Ptk2b, Protein-tyrosine kinase 2-beta in Rattus norvegicus

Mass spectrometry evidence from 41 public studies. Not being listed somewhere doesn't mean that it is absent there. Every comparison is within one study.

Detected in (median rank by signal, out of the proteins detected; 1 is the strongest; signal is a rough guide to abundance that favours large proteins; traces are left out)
* lateral septum [#180 of 3800 (1 study)]
* hippocampus [#520 of 4200 (10 studies, middle half 440 to 830)]
* medial amygdala [#570 of 4500 (1 study)]
* medial prefrontal cortex [#600 of 4500 (1 study)]
* nucleus accumbens [#800 of 5900 (2 studies, 550 to 1100)]
* frontal cortex [#840 of 5800 (2 studies, 340 to 1300)]
* neocortex [#670 of 3300 (1 study)]
* cerebral cortex [#1100 of 3900 (1 study)]
* INS-1 832/13 cells [#1200 of 3200 (1 study)]
* brain [#1400 of 3200 (7 studies, 760 to 1800)]
* NR8383 cells [#1500 of 3700 (2 studies, 790 to 2200)]
* spleen [#1400 of 2600 (1 study)]
* INS-1 cells [#2200 of 5000 (1 study)]
* PC12 cells [#1800 of 2900 (2 studies, 900 to 2600)]
* thymus [#2200 of 3800 (1 study)]
* astrocytes [#2300 of 3700 (1 study)]
* cultured neuronal cells [#3000 of 6300 (1 study)]
* cerebellar white matter [#3000 of 4900 (1 study)]
* INS-1E cells [#4300 of 10000 (1 study)]
* cardiomyocytes [#3200 of 5500 (1 study)]
* spinal cord [#3600 of 6200 (3 studies, 2800 to 4600)]
* submandibular gland [#3200 of 4700 (1 study)]
* kidney [#4200 of 7600 (2 studies, 3900 to 4400)]

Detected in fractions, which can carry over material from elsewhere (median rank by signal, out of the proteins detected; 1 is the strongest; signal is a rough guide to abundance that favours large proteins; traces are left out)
* frontal cortex, synaptosomes [#470 of 6700 (1 study)]
* hippocampus, synaptosomes [#630 of 2100 (1 study)]

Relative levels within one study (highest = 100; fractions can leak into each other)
* fractions of INS-1E cells: cytoplasm 100, whole 35, membranes 15, nucleus 7

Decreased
* hypoxia-ischemia with placebo vs sham surgery [right brain hemisphere of postnatal day 7 Wistar rat pups]: 1.5× (n=12)
* NHE6 knockout vs wild type [hippocampus of 8.5-month-old male rats]: 1.4× (n=7)

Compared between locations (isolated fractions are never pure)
* cytoplasm vs total lysate [Rattus norvegicus INS-1E cells]: 2.2× higher (n=3)
* membrane fraction vs total lysate [Rattus norvegicus INS-1E cells]: 2.9× lower (n=3)
* nucleus vs total lysate [Rattus norvegicus INS-1E cells]: 5.4× lower (n=3)
* liver vs brain [Rattus norvegicus]: 3.4× lower (n=8, technical repeats)